== Homo sapiens ARMC3, Armadillo repeat-containing protein 3 [Q5W041] ==

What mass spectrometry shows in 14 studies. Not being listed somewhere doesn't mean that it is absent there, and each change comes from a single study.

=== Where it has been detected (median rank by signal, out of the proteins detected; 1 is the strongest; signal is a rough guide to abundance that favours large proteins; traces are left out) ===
* testis  #670 of 5700 (1 study)
* nasal epithelium ALI culture  #1000 of 4300 (1 study)
* nasal epithelium ALI culture (Homo sapiens with Severe acute respiratory syndrome coronavirus 2)  #1100 of 4300 (1 study)
* sperm  #1200 of 4000 (7 studies, 500 to 2000)
* bronchoalveolar lavage fluid  #1900 of 4600 (1 study)
* MAST109 cells  #5700 of 8700 (1 study)
* OPM-2 cells  #5600 of 8100 (1 study)
* KCNR cells  #5900 of 8700 (1 study)

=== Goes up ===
* day 3 vs day 0 of neuronal induction, 2D culture, in human ReNcell neural stem cells differentiated into neurons: 4.8-fold (n=2)
* day 8 vs day 0 of neuronal induction, 2D culture, in human ReNcell neural stem cells differentiated into neurons: 4.6-fold (n=2)
* day 18 vs day 0 of neuronal induction, 2D culture, in human ReNcell neural stem cells differentiated into neurons: 2.5-fold (n=2)

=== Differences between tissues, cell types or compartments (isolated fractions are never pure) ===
* FOXJ1-positive vs FOXJ1-negative epithelium, in laser-microdissected epithelial cells from human fallopian tube lesions and high-grade serous carcinoma: 2.4-fold higher (n=25)